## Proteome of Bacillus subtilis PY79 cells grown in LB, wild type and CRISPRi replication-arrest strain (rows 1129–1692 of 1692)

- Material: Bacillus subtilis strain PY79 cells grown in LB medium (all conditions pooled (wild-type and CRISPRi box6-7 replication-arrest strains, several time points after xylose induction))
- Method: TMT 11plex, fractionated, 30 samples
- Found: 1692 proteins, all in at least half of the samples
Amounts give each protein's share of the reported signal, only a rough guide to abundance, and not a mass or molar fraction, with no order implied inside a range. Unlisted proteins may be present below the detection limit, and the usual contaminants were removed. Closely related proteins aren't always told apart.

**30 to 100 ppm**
gene	protein name
aadK	Aminoglycoside 6-adenylyltransferase
alsD	Alpha-acetolactate decarboxylase
argG	Argininosuccinate synthase
bceA	Bacitracin export ATP-binding protein BceA
bglP	PTS system beta-glucoside-specific EIIBCA component
bmr3	Multidrug resistance protein 3
cah	Cephalosporin-C deacetylase
citA	Citrate synthase 1
coaX	Type III pantothenate kinase
comGA	Competence protein ComGA
crh	HPr-like protein Crh
csoR	Copper-sensing transcriptional repressor CsoR
ctsR	Transcriptional regulator CtsR
cutR	HTH-type transcriptional repressor CutR
desK	Sensor histidine kinase DesK
dsdA	Probable D-serine dehydratase
ecfAB	Energy-coupling factor transporter ATP-binding protein EcfA2
epsN	Putative pyridoxal phosphate-dependent aminotransferase EpsN
etfB	Electron transfer flavoprotein subunit beta
feuC	Iron-uptake system permease protein FeuC
fhuB	Iron(3+)-hydroxamate import system permease protein FhuB
fruR	Uncharacterized HTH-type transcriptional regulator FruR
gamP	PTS system glucosamine-specific EIICBA component
gamR	HTH-type transcriptional repressor GamR
glmU	Bifunctional protein GlmU
gltC	Transcriptional dual regulator GltC
gluP	Rhomboid protease GluP
iscS2	Putative cysteine desulfurase IscS 2
katX	Catalase X
kdgK	2-dehydro-3-deoxygluconokinase
kduD	2-dehydro-3-deoxy-D-gluconate 5-dehydrogenase
kipR	HTH-type transcriptional regulator KipR
liaR	Transcriptional regulatory protein LiaR
lysC	Aspartokinase 2
lytS	Sensor protein LytS
mdtP	Multidrug transporter protein MdtP
menC	o-succinylbenzoate synthase
menE	2-succinylbenzoate--CoA ligase
menH	Demethylmenaquinone methyltransferase
mnmM	tRNA (mnm(5)s(2)U34)-methyltransferase
mrpG	Na(+)/H(+) antiporter subunit G
mtlR	Transcriptional regulator MtlR
mtnA	Methylthioribose-1-phosphate isomerase
mtnD	Acireductone dioxygenase
mtnU	2-oxoglutaramate amidase
nagB	Glucosamine-6-phosphate deaminase 1
nagR	HTH-type transcriptional repressor NagR
nap	Uncharacterized carboxylesterase nap
nhaK	Sodium, potassium, lithium and rubidium/H(+) antiporter
nrgB	Nitrogen regulatory PII-like protein
oppB	Oligopeptide transport system permease protein OppB
opuAA	Glycine betaine transport ATP-binding protein OpuAA
opuCA	Glycine betaine/carnitine/choline transport ATP-binding protein OpuCA
oxdC	Oxalate decarboxylase OxdC
pabC	Aminodeoxychorismate lyase
padR	Negative transcriptional regulator PadR
pheA	Prephenate dehydratase
pksA	HTH-type transcriptional regulator PksA
prpC	Protein phosphatase PrpC
prpE	Bis(5'-nucleosyl)-tetraphosphatase PrpE [asymmetrical]
purF	Amidophosphoribosyltransferase
purK	N5-carboxyaminoimidazole ribonucleotide synthase
putP	High-affinity proline transporter PutP
rapA	Response regulator aspartate phosphatase A
rasP	Regulator of sigma-W protease RasP
rimI	Putative [ribosomal protein bS18]-alanine N-acetyltransferase
rnpA	Ribonuclease P protein component
rok	Repressor Rok
rsbRD	RsbT co-antagonist protein RsbRD
rsmE	Ribosomal RNA small subunit methyltransferase E
ruvA	Holliday junction branch migration complex subunit RuvA
sacP	PTS system sucrose-specific EIIBC component
sacT	SacPA operon antiterminator
sbcD	Nuclease SbcCD subunit D
scpA	Segregation and condensation protein A
sigL	RNA polymerase sigma-54 factor
slrA	Transcriptional regulator SlrA
spxH	ClpXP adapter protein SpxH
ssuD	Alkanesulfonate monooxygenase
sumT	Uroporphyrinogen-III C-methyltransferase
thrZ	Threonine--tRNA ligase 2
tmcAL	tRNA(Met) cytidine acetate ligase
treP	PTS system trehalose-specific EIIBC component
truA	tRNA pseudouridine synthase A
ureB	Urease subunit beta
xerD	Tyrosine recombinase XerD
xkdV	Phage-like element PBSX protein XkdV
xre	HTH-type transcriptional regulator Xre
yabB	Probable RNA methyltransferase YabB
yceB	Uncharacterized protein YceB
yceG	Uncharacterized protein YceG
ycgE	Uncharacterized HTH-type transcriptional regulator YcgE
ycgL	Uncharacterized protein YcgL
yclE	AB hydrolase superfamily protein YclE
yclP	Petrobactin import ATP-binding protein YclP
ydeO	UPF0750 membrane protein YdeO
ydeS	Uncharacterized HTH-type transcriptional regulator YdeS
ydfF	Uncharacterized HTH-type transcriptional regulator YdfF
ydgC	Uncharacterized HTH-type transcriptional regulator YdgC
ydgH	Putative membrane protein YdgH
ydgJ	Uncharacterized HTH-type transcriptional regulator YdgJ
yeaD	Uncharacterized protein YeaD
yebA	Uncharacterized protein YebA
yerB	Putative lipoprotein YerB
yerO	Uncharacterized HTH-type transcriptional regulator YerO
yesF	Uncharacterized oxidoreductase YesF
yfhO	Uncharacterized protein YfhO
yfiT	Putative metal-dependent hydrolase YfiT
yfjP	Putative DNA-3-methyladenine glycosylase YfjP
yfjR	Uncharacterized oxidoreductase YfjR
yfnB	Putative HAD-hydrolase YfnB
ygaE	UPF0421 protein YgaE
yhaR	Putative enoyl-CoA hydratase/isomerase YhaR
yhaZ	Uncharacterized protein YhaZ
yhbD	Uncharacterized protein YhbD
yhbF	Uncharacterized protein YhbF
yhcB	Uncharacterized protein YhcB
yhcF	Uncharacterized HTH-type transcriptional regulator YhcF
yhcW	Putative phosphatase YhcW
yhfI	Probable metallo-hydrolase YhfI
yhjG	Uncharacterized aromatic compound monooxygenase YhjG
yitS	DegV domain-containing protein YitS
yjbK	Putative triphosphatase YjbK
yjbO	Uncharacterized RNA pseudouridine synthase YjbO
yjiB	Putative cytochrome P450 YjiB
yjkB	Putative ABC transporter ATP-binding protein YjkB
ykfB	L-Ala-D/L-Glu epimerase
ykuI	Uncharacterized EAL-domain containing protein YkuI
ylaN	UPF0358 protein YlaN
ylqG	Uncharacterized protein YlqG
ylqH	Uncharacterized protein YlqH
ylxH	Flagellum site-determining protein YlxH
ymfC	Uncharacterized HTH-type transcriptional regulator YmfC
ymfF	Probable inactive metalloprotease YmfF
yncB	Endonuclease YncB
yoaA	Uncharacterized N-acetyltransferase YoaA
yobL	Toxin YobL
yojK	Uncharacterized UDP-glucosyltransferase YojK
yosP	SPbeta prophage-derived ribonucleoside-diphosphate reductase subunit beta
ypgQ	Uncharacterized protein YpgQ
ypzJ	Uncharacterized protein YpzJ
yqeK	Bis(5'-nucleosyl)-tetraphosphatase, symmetrical
yqgI	Probable ABC transporter permease protein YqgI
yqjZ	Uncharacterized protein YqjZ
yqxK	Uncharacterized protein YqxK
yrkN	Uncharacterized protein YrkN
yrvJ	Putative N-acetylmuramoyl-L-alanine amidase YrvJ
ytiB	Putative carbonic anhydrase YtiB
ytoA	Uncharacterized transferase YtoA
ytqA	Uncharacterized protein YtqA
yuiD	Uncharacterized membrane protein YuiD
yukB	ESX secretion system protein YukB
yukJ	Uncharacterized protein YukJ
yuxG	Uncharacterized oxidoreductase YuxG
yvaQ	Putative sensory transducer protein YvaQ
yvbT	Uncharacterized protein YvbT
yvfU	Uncharacterized transcriptional regulatory protein YvfU
ywfA	Uncharacterized MFS-type transporter YwfA
ywhA	Uncharacterized HTH-type transcriptional regulator YwhA
ywjG	Uncharacterized protein YwjG
ywnB	Uncharacterized protein YwnB
ywnF	Uncharacterized protein YwnF
ywoF	Uncharacterized protein YwoF
ywqB	Uncharacterized protein YwqB
ywqK	Immunity protein YwqK
yxdJ	Transcriptional regulatory protein YxdJ
yxiF	Uncharacterized protein YxiF
yxjL	Uncharacterized transcriptional regulatory protein YxjL
yxlJ	Putative 3-methyladenine DNA glycosylase
yyaE	Probable oxidoreductase YyaE
zur	Zinc-specific metallo-regulatory protein

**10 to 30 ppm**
gene	protein name
acoR	Acetoin dehydrogenase operon transcriptional activator AcoR
adeR	DNA-binding transcriptional activator AdeR
albE	Antilisterial bacteriocin subtilosin biosynthesis protein AlbE
aldX	Putative aldehyde dehydrogenase AldX
aldY	Putative aldehyde dehydrogenase AldY
amiN	Amicoumacin kinase
appA	Oligopeptide-binding protein AppA
appB	Oligopeptide transport system permease protein AppB
appD	Oligopeptide transport ATP-binding protein AppD
araA	L-arabinose isomerase
argH	Argininosuccinate lyase
aroD	3-dehydroquinate dehydratase
bceR	Sensory transduction protein BceR
bltR	Multidrug-efflux transporter 2 regulator
cadA	Cadmium, zinc and cobalt-transporting ATPase
cdd	Cytidine deaminase
citS	Sensor protein CitS
clpE	ATP-dependent Clp protease ATP-binding subunit ClpE
clsA	Major cardiolipin synthase ClsA
cobB	NAD-dependent protein deacetylase
comK	Competence transcription factor
comP	Sensor histidine kinase ComP
cpaA	Putative Na(+)/H(+) antiporter YjbQ
cssR	Transcriptional regulatory protein CssR
cssS	Sensor histidine kinase CssS
cypC	Fatty-acid peroxygenase
degA	HTH-type transcriptional regulator DegA
degV	Protein DegV
deoR	Deoxyribonucleoside regulator
desR	Transcriptional regulatory protein DesR
dppE	Dipeptide-binding protein DppE
dus1	Probable tRNA-dihydrouridine synthase 1
exoA	Exodeoxyribonuclease
exuR	Probable HTH-type transcriptional repressor ExuR
fadH	Probable 2,4-dienoyl-CoA reductase [(2E)-enoyl-CoA-producing]
fatR	HTH-type transcriptional repressor FatR
fhuG	Iron(3+)-hydroxamate import system permease protein FhuG
flgK	Flagellar hook-associated protein 1
flhP	Flagellar hook-basal body complex protein FlhP
fliI	Flagellum-specific ATP synthase
fliW	Flagellar assembly factor FliW
fnr	Anaerobic regulatory protein
folK	2-amino-4-hydroxy-6-hydroxymethyldihydropteridine pyrophosphokinase
ganA	Beta-galactosidase GanA
ganR	HTH-type transcriptional regulator GanR
gbsB	Choline dehydrogenase
ggaA	Minor teichoic acid biosynthesis protein GgaA
glxK	Glycerate kinase
gmuR	HTH-type transcriptional regulator GmuR
grpE	Protein GrpE
gucD	Alpha-ketoglutaric semialdehyde dehydrogenase
gudD	Probable glucarate dehydratase
gutB	Sorbitol dehydrogenase
gutR	Transcription activator GutR
hisA	1-(5-phosphoribosyl)-5-[(5-phosphoribosylamino)methylideneamino] imidazole-4-carboxamide isomerase
hisD	Histidinol dehydrogenase
hutH	Histidine ammonia-lyase
hutP	Hut operon positive regulatory protein
hutU	Urocanate hydratase
iolX	scyllo-inositol 2-dehydrogenase (NAD(+))
ispF	2-C-methyl-D-erythritol 2,4-cyclodiphosphate synthase
khtT	K(+)/H(+) antiporter subunit KhtT
kinD	Sporulation kinase D
lcfA	Long-chain-fatty-acid--CoA ligase
lcfB	Long-chain-fatty-acid--CoA ligase
leuB	3-isopropylmalate dehydrogenase
liaS	Sensor histidine kinase LiaS
lnrK	Transcriptional regulatory protein LnrK
lytD	Beta-N-acetylglucosaminidase
malK	Sensor histidine kinase MalK
malS	NAD-dependent malic enzyme 3
manR	Transcriptional regulator ManR
melE	Melibiose/raffinose/stachyose-binding protein MelE
menD	2-succinyl-5-enolpyruvyl-6-hydroxy-3-cyclohexene-1-carboxylate synthase
mhqD	Putative hydrolase MhqD
mhqR	HTH-type transcriptional regulator MhqR
miaB	tRNA-2-methylthio-N(6)-dimethylallyladenosine synthase
mmgF	2-methylisocitrate lyase
mobA	Probable molybdenum cofactor guanylyltransferase
mprF	Phosphatidylglycerol lysyltransferase
mrgA	Metalloregulation DNA-binding stress protein
mrnC	Mini-ribonuclease 3
mta	HTH-type transcriptional activator mta
mtnE	L-glutamine--4-(methylsulfanyl)-2-oxobutanoate aminotransferase
mtnK	Methylthioribose kinase
mtnW	2,3-diketo-5-methylthiopentyl-1-phosphate enolase
mutY	Adenine DNA glycosylase
narH	Nitrate reductase beta chain
narJ	Probable nitrate reductase molybdenum cofactor assembly chaperone NarJ
nasF	Uroporphyrinogen-III C-methyltransferase
natR	Transcriptional regulatory protein NatR
nfeD1	Membrane protein NfeD1b
niaP	Putative niacin/nicotinamide transporter NiaP
nos	Nitric oxide synthase oxygenase
nsrR	HTH-type transcriptional regulator NsrR
ohrA	Organic hydroperoxide resistance protein OhrA
opcR	HTH-type transcriptional repressor OpcR
panD	Aspartate 1-decarboxylase
pdaC	Peptidoglycan-N-acetylmuramic acid deacetylase PdaC
pfyP	Blue-light photoreceptor
pksD	Polyketide biosynthesis acyltransferase homolog PksD
pksF	Polyketide biosynthesis malonyl-ACP decarboxylase PksF
prkC	Serine/threonine-protein kinase PrkC
proH	Pyrroline-5-carboxylate reductase 1
psd	Phosphatidylserine decarboxylase proenzyme
pssA	CDP-diacylglycerol--serine O-phosphatidyltransferase
purN	Phosphoribosylglycinamide formyltransferase
pxpC	5-oxoprolinase subunit C
queE	7-carboxy-7-deazaguanine synthase
queG	Epoxyqueuosine reductase
racE	Glutamate racemase 1
rapF	Regulatory protein RapF
rbsR	Ribose operon repressor
recO	DNA repair protein RecO
resC	Cytochrome c biogenesis protein ResC
ribD	Riboflavin biosynthesis protein RibD
rocB	Protein RocB
rsbQ	Sigma factor SigB regulation protein RsbQ
rsbX	Phosphoserine phosphatase RsbX
rsgA	Small ribosomal subunit biogenesis GTPase RsgA
serB	Phosphoserine phosphatase
sigF	RNA polymerase sigma-F factor
sigI	RNA polymerase sigma factor SigI
sigV	RNA polymerase sigma factor SigV
slrR	HTH-type transcriptional regulator SlrR
speB	Agmatinase
spo0B	Sporulation initiation phosphotransferase B
srfAD	Surfactin synthase thioesterase subunit
sspE	Small, acid-soluble spore protein gamma-type
ssuB	Aliphatic sulfonates import ATP-binding protein SsuB
tagB	Teichoic acid glycerol-phosphate primase
tenA	Aminopyrimidine aminohydrolase
thyA1	Thymidylate synthase 1
tilS	tRNA(Ile)-lysidine synthase
tlpA	Methyl-accepting chemotaxis protein TlpA
tmk	Thymidylate kinase
tnrA	HTH-type transcriptional regulator TnrA
truB	tRNA pseudouridine synthase B
tsaE	tRNA threonylcarbamoyladenosine biosynthesis protein TsaE
ureC	Urease subunit alpha
vmlR	Ribosome protection protein VmlR
xerC	Tyrosine recombinase XerC
xkdE	Phage-like element PBSX protein XkdE
xkdU	Phage-like element PBSX protein XkdU
xlyA	N-acetylmuramoyl-L-alanine amidase XlyA
xpaC	Protein XpaC
xpf	Positive control factor
yaaO	Uncharacterized protein YaaO
yaaR	Uncharacterized protein YaaR
ybdO	Uncharacterized protein YbdO
ycbU	Uncharacterized aminotransferase YcbU
yccK	Uncharacterized oxidoreductase YccK
ycdB	Uncharacterized protein YcdB
yclK	Sensor histidine kinase YclK
ycnC	Uncharacterized HTH-type transcriptional regulator YcnC
ycsI	Putative hydro-lyase YcsI
ycxB	Uncharacterized protein YcxB
yczJ	Uncharacterized protein YczJ
ydaD	General stress protein 39
ydaG	General stress protein 26
ydbA	Uncharacterized protein YdbA
ydeF	Uncharacterized HTH-type transcriptional regulator YdeF
ydfH	Sensor histidine kinase YdfH
ydhJ	Uncharacterized protein YdhJ
ydjH	UPF0603 protein YdjH
ydjN	Uncharacterized protein YdjN
ydzF	Uncharacterized HTH-type transcriptional regulator YdzF
yerD	Glutamate synthase large subunit-like protein YerD
yetN	Uncharacterized protein YetN
yfiC	Uncharacterized ABC transporter ATP-binding protein YfiC
yfiI	Uncharacterized oxidoreductase YfiI
yfkC	Uncharacterized MscS family protein YfkC
yfmK	Uncharacterized N-acetyltransferase YfmK
ygxB	Uncharacterized protein YgxB
yhbE	Uncharacterized protein YhbE
yhdJ	Uncharacterized N-acetyltransferase YhdJ
yheH	Probable multidrug resistance ABC transporter ATP-binding/permease protein YheH
yhfF	Uncharacterized protein YhfF
yhjH	Uncharacterized HTH-type transcriptional regulator YhjH
yhxD	Uncharacterized oxidoreductase YhxD
yisR	Uncharacterized HTH-type transcriptional regulator YisR
yisV	Uncharacterized HTH-type transcriptional regulator YisV
yisX	Uncharacterized protein YisX
yitY	Uncharacterized FAD-linked oxidoreductase YitY
yjbI	Group 2 truncated hemoglobin YjbI
yjbL	UPF0738 protein YjbL
yjcD	Putative ATP-dependent DNA helicase YjcD
yjlA	Uncharacterized protein YjlA
yjlC	Uncharacterized protein YjlC
ykfD	Putative oligopeptide transport ATP-binding protein YkfD
ykgA	Uncharacterized protein YkgA
ykoG	Uncharacterized transcriptional regulatory protein YkoG
ykqA	Putative gamma-glutamylcyclotransferase YkqA
ykuT	Uncharacterized MscS family protein YkuT
ykvZ	Uncharacterized HTH-type transcriptional regulator YkvZ
ylbF	Regulatory protein YlbF
ylmA	Uncharacterized ABC transporter ATP-binding protein YlmA
ylmB	N-formyl-4-amino-5-aminomethyl-2-methylpyrimidine deformylase
ylxP	Uncharacterized protein YlxP
ymaC	UPF0714 protein YmaC
yndH	Uncharacterized protein YndH
yoaD	Putative 2-hydroxyacid dehydrogenase YoaD
yobF	Uncharacterized protein YobF
yobO	Putative phage-related protein YobO
yobT	Uncharacterized protein YobT
yoeC	Probable integrase/recombinase YoeC
yojE	Uncharacterized transporter YojE
yojO	Uncharacterized protein YojO
yolI	Probable tautomerase YolI
ypbB	Protein YpbB
ypcP	5'-3' exonuclease
ypeP	Uncharacterized protein YpeP
ypiP	Uncharacterized protein YpiP
ypjC	UPF0750 membrane protein YpjC
ypuI	Uncharacterized protein YpuI
yqjQ	Uncharacterized oxidoreductase YqjQ
yqkA	UPF0157 protein YqkA
yqxD	UPF0178 protein YqxD
yraN	Uncharacterized HTH-type transcriptional regulator YraN
yrhO	Uncharacterized protein YrhO
ysfB	Uncharacterized protein YsfB
ysnA	dITP/XTP pyrophosphatase
ysoA	TPR repeat-containing protein YsoA
ytaP	Putative hydrolase YtaP
ytcQ	Polygalacturonan/rhamnogalacturonan-binding protein YtcQ
ytpA	Phospholipase YtpA
ytrA	HTH-type transcriptional repressor YtrA
ytxD	Uncharacterized protein YtxD
ytxK	Uncharacterized protein YtxK
ytzE	Uncharacterized HTH-type transcriptional regulator YtzE
yubF	Uncharacterized membrane protein YubF
yuiH	Uncharacterized oxidoreductase YuiH
yutI	Putative nitrogen fixation protein YutI
yvaP	Uncharacterized HTH-type transcriptional regulator YvaP
yvcB	Putative uncharacterized protein YvcB
yvcP	Uncharacterized transcriptional regulatory protein YvcP
yvcQ	Sensor histidine kinase YvcQ
yvcR	Uncharacterized ABC transporter ATP-binding protein YvcR
yvrG	Sensor histidine kinase YvrG
yvrN	Uncharacterized ABC transporter permease YvrN
yvzB	Putative flagellin YvzB
ywcH	Uncharacterized protein YwcH
ywqE	Tyrosine-protein phosphatase YwqE
yxaB	General stress protein 30
yxaF	Uncharacterized HTH-type transcriptional regulator YxaF
yxbB	Uncharacterized protein YxbB
yxdL	ABC transporter ATP-binding protein YxdL
yxeH	Putative phosphatase YxeH
yxeQ	Uncharacterized protein YxeQ
yxjI	Uncharacterized protein YxjI
yxjO	Uncharacterized HTH-type transcriptional regulator YxjO
yycN	Uncharacterized N-acetyltransferase YycN
yydG	Putative peptide biosynthesis protein YydG

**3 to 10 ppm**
symbol	name
allB	Allantoinase
amyX	Pullulanase
araR	Arabinose metabolism transcriptional repressor
catE	Catechol-2,3-dioxygenase
citT	Transcriptional regulatory protein CitT
cmoJ	N-acetyl-S-alkylcysteine sulfoxide monooxygenase
cutJ	Copper transport protein CutJ
czcR	HTH-type transcriptional regulator CzcR
darB	Cyclic di-AMP receptor B
dctS	Probable C4-dicarboxylate sensor kinase
dnaD	Replicative helicase loading/DNA remodeling protein DnaD
dprA	DNA processing protein DprA
ecsC	Protein EcsC
fliH	Probable flagellar assembly protein FliH
fliT	Flagellar protein FliT
fni	Isopentenyl-diphosphate delta-isomerase
frlB	Fructosamine deglycase FrlB
gbsR	HTH-type transcriptional repressor GbsR
glnL	Transcriptional regulatory protein GlnL
glpQ	Glycerophosphodiester phosphodiesterase
gltR	HTH-type transcriptional regulator GltR
hemW	Heme chaperone HemW
hmp	Flavohemoprotein
ilvE	Branched-chain-amino-acid transaminase 1
ispH	4-hydroxy-3-methylbut-2-enyl diphosphate reductase
kdgR	HTH-type transcriptional regulator KdgR
kinB	Sporulation kinase B
levG	Fructose permease IID component
levR	Transcriptional regulatory protein LevR
malL	Oligo-1,6-glucosidase 1
mhqE	Putative ring-cleaving dioxygenase MhqE
murQ	N-acetylmuramic acid 6-phosphate etherase
ntdR	NTD biosynthesis operon regulator NtdR
nupO	Guanosine import ATP-binding protein NupO
ohrR	Organic hydroperoxide resistance transcriptional regulator
opuAB	Glycine betaine transport system permease protein OpuAB
padC	Phenolic acid decarboxylase PadC
panE	2-dehydropantoate 2-reductase
phoP	Alkaline phosphatase synthesis transcriptional regulatory protein PhoP
pksC	Polyketide biosynthesis malonyl CoA-acyl carrier protein transacylase PksC
pksN	Polyketide synthase PksN
proJ	Glutamate 5-kinase 2
purE	N5-carboxyaminoimidazole ribonucleotide mutase
purS	Phosphoribosylformylglycinamidine synthase subunit PurS
recS	Probable ATP-dependent DNA helicase RecS
rfbB	dTDP-glucose 4,6-dehydratase
rsbU	Phosphoserine phosphatase RsbU
rtp	Replication termination protein
sigM	ECF RNA polymerase sigma factor SigM
sipW	Signal peptidase I W
tagE	Poly(glycerol-phosphate) alpha-glucosyltransferase
tagO	Probable undecaprenyl-phosphate N-acetylglucosaminyl 1-phosphate transferase
tdk	Thymidine kinase
thiF	Sulfur carrier protein ThiS adenylyltransferase
thiG	Thiazole synthase
trmK	tRNA (adenine(22)-N(1))-methyltransferase
tuaH	Putative teichuronic acid biosynthesis glycosyltransferase TuaH
xepA	Phage-like element PBSX protein XepA
ybbK	Uncharacterized protein YbbK
ycbJ	Uncharacterized protein YcbJ
ycbN	Uncharacterized ABC transporter ATP-binding protein YcbN
ycdG	Probable oligo-1,6-glucosidase 2
ycgT	Ferredoxin--NADP reductase 1
yclJ	Uncharacterized transcriptional regulatory protein YclJ
ycsE	5-amino-6-(5-phospho-D-ribitylamino)uracil phosphatase YcsE
yczG	Uncharacterized HTH-type transcriptional regulator YczG
yczH	Uncharacterized protein YczH
ydaE	Probable D-lyxose ketol-isomerase
ydeN	Putative hydrolase YdeN
ydeQ	Uncharacterized NAD(P)H oxidoreductase YdeQ
ydjE	Uncharacterized sugar kinase YdjE
yebG	Uncharacterized protein YebG
yetM	Putative FAD-dependent monooxygenase YetM
yfjB	Uncharacterized protein YfjB
yfjC	Uncharacterized protein YfjC
yfkJ	Low molecular weight protein-tyrosine-phosphatase YfkJ
yfkK	UPF0435 protein YfkK
yfmI	Uncharacterized MFS-type transporter YfmI
yfmQ	Uncharacterized protein YfmQ
yhcR	Endonuclease YhcR
yhdF	Uncharacterized oxidoreductase YhdF
yhdT	UPF0053 protein YhdT
yhdW	Putative glycerophosphodiester phosphodiesterase YhdW
yhfO	Uncharacterized N-acetyltransferase YhfO
yhjN	Uncharacterized protein YhjN
yitJ	Bifunctional homocysteine S-methyltransferase/5,10-methylenetetrahydrofolate reductase
yjhB	Putative ADP-ribose pyrophosphatase YjhB
yjiC	NDP-glycosyltransferase YjiC
ykzS	Uncharacterized protein YkzS
yngB	UTP--glucose-1-phosphate uridylyltransferase YngB
yoaH	Putative methyl-accepting chemotaxis protein YoaH
yobV	Uncharacterized HTH-type transcriptional regulator YobV
yojN	Uncharacterized protein YojN
yozG	Uncharacterized HTH-type transcriptional regulator YozG
ypbG	Uncharacterized protein YpbG
ypiF	Uncharacterized protein YpiF
yprB	Uncharacterized protein YprB
yqeF	Uncharacterized lipoprotein YqeF
yqhQ	Uncharacterized protein YqhQ
yqjT	Uncharacterized protein YqjT
yqxJ	Uncharacterized protein YqxJ
yrkA	UPF0053 protein YrkA
ytsP	Protein YtsP
yulB	Uncharacterized HTH-type transcriptional regulator YulB
yunF	UPF0759 protein YunF
yusT	Uncharacterized HTH-type transcriptional regulator YusT
yuxH	Uncharacterized protein YuxH
yvrA	Uncharacterized ABC transporter ATP-binding protein YvrA
yvyG	Uncharacterized protein YvyG
ywbI	Uncharacterized HTH-type transcriptional regulator YwbI
ywdF	Uncharacterized glycosyltransferase YwdF
ywgB	Putative HTH-type transcriptional regulator YwgB
ywqM	Uncharacterized HTH-type transcriptional regulator YwqM
yxiD	Toxin YxiD
yxkF	Uncharacterized protein YxkF
yyaL	Uncharacterized protein YyaL

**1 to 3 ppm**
symbol	protein
cypA	Cytochrome P450
glgD	Glycogen biosynthesis protein GlgD
hutI	Imidazolonepropionase
khpA	RNA-binding protein KhpA
maa	Probable maltose O-acetyltransferase
mccA	O-acetylserine dependent cystathionine beta-synthase
mtlF	Mannitol-specific phosphotransferase enzyme IIA component
pcrB	Heptaprenylglyceryl phosphate synthase
prmC	Release factor glutamine methyltransferase
rsbP	Phosphoserine phosphatase RsbP
yjcH	Uncharacterized protein YjcH
ylaL	Uncharacterized protein YlaL
yqcG	Toxin YqcG
yqkD	Uncharacterized protein YqkD
yrdN	Probable tautomerase YrdN
yueI	Uncharacterized protein YueI
yuiF	Putative amino acid transporter YuiF
yvrE	Putative sugar lactone lactonase YvrE
ywjC	Uncharacterized protein YwjC
yxbC	Uncharacterized protein YxbC
yybE	Uncharacterized HTH-type transcriptional regulator YybE

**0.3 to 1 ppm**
gene	protein
msrA	Peptide methionine sulfoxide reductase MsrA
ypbE	Uncharacterized protein YpbE
znuC	High-affinity zinc uptake system ATP-binding protein ZnuC